PA1327 (Serine protease), Pseudomonas aeruginosa

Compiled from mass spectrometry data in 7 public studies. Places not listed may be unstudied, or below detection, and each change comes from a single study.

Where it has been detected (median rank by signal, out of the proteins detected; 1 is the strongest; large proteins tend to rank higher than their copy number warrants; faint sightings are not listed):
* cultured cells; #1100 of 3300 (5 studies, 920 to 2300)

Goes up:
* 10 µM D3 vs DMSO [Pseudomonas aeruginosa PAO1 cells]: 2.4x (n=4)

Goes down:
* oxaborole-resistant mutant 5 vs wild type [Pseudomonas aeruginosa cultured in LB medium to early stationary phase]: 1.6x (n=4)
* oxaborole-resistant mutant 10 vs wild type [Pseudomonas aeruginosa cultured in LB medium to early stationary phase]: 2.7x (n=4)
* oxaborole-resistant mutant 11 vs wild type [Pseudomonas aeruginosa cultured in LB medium to early stationary phase]: 2.3x (n=4)

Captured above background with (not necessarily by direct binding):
* heme probe IW39 vs DMSO, cells grown in minimal medium [probe-labelled, biotin-enriched proteins from Pseudomonas aeruginosa PAO1 cells]: 2x (n=4)